**cst-1 Serine/threonine-protein kinase cst-1 in Caenorhabditis elegans**

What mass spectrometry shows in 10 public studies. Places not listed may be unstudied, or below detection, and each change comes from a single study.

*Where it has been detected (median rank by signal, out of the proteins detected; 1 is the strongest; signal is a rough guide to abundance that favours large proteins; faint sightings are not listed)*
whole organism; rank 2800 of 5100 (3 studies, 2700 to 3500)
whole body; rank 3500 of 5800 (2 studies, 3100 to 3800)
L4 larva; rank 3800 of 6000 (1 study)
whole animal; rank 4000 of 6000 (1 study)

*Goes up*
insoluble protein aggregates from Caenorhabditis elegans | day 6 vs day 0, wild type | 1.8x (n=3)
whole Caenorhabditis elegans worms | ufd-3 mutant vs wild type | 1.8x (n=3)

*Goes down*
soluble fraction of lysate from non-synchronized hsp-17 deletion Caenorhabditis elegans heated at 37 °C | added Sip1 vs no added chaperone | 1.7x (n=4)
whole 4-day-old adult Caenorhabditis elegans EG1285 unc-47p::GFP GABAergic reporter worms | 200 µg/mL silica nanoparticles vs water mock control | 1.6x (n=6)

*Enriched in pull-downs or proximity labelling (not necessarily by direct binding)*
streptavidin pull-downs of biotinylated proteins from whole Caenorhabditis elegans animals | DAF-16::TurboID pull-down vs control line pull-down, wild-type background | 31x (n=3)
oligo(dT) pull-downs from young adult vhl-1(ok161) mutant Caenorhabditis elegans worms | UV-crosslinked vs non-crosslinked oligo(dT) capture, vhl-1(ok161) mutant | 310x (n=2)